== Macaca mulatta RTCB (RNA-splicing ligase RtcB homolog) [F7HFI7] ==

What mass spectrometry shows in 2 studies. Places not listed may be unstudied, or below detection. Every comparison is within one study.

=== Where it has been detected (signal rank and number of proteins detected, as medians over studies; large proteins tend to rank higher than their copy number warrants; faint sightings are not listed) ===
pituitary gland: #500 of 7200 (1 study)
fallopian tube: #680 of 6400 (1 study)
skin of back: #660 of 5300 (1 study)
thymus: #810 of 6800 (1 study)
lung: #910 of 6200 (1 study)
stomach: #950 of 6600 (1 study)
ovary: #800 of 4400 (1 study)
adrenal gland: #1000 of 7100 (1 study)
ileocecum: #910 of 5300 (1 study)
thyroid gland: #910 of 5000 (1 study)
uterus: #900 of 4800 (1 study)
kidney: #1000 of 5900 (1 study)
pancreas: #950 of 5300 (1 study)
duodenum: #1100 of 5900 (1 study)
spleen: #1200 of 6400 (1 study)
supramarginal gyrus: #1200 of 6200 (1 study)
superior temporal gyrus: #1200 of 6000 (1 study)
cecum: #1300 of 6500 (1 study)
primary visual cortex: #590 of 1200 (1 study)
carotid artery: #1100 of 4500 (1 study)
femoral artery: #1000 of 3500 (1 study)
hypothalamus: #1400 of 6100 (1 study)
aortic arch: #1300 of 4800 (1 study)
femoral vein: #1100 of 3300 (1 study)
liver: #1500 of 4900 (1 study)
frontal pole: #1700 of 6000 (1 study)
dorsolateral prefrontal cortex: #720 of 1100 (1 study)
skeletal muscle: #1000 of 2000 (1 study)
facial skin: #1400 of 3400 (1 study)
hippocampus: #2000 of 5800 (1 study)
heart: #1600 of 3300 (1 study)